## os-5 (mitogen-activated protein kinase kinase), Neurospora crassa

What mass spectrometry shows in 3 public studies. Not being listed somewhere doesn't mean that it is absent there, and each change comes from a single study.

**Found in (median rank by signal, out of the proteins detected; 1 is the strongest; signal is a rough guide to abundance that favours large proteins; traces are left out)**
• conidia	#1400 of 3600 (1 study)
• cultured cells	#1900 of 3200 (2 studies, 1600 to 2300)
• mycelium	#2500 of 3600 (1 study)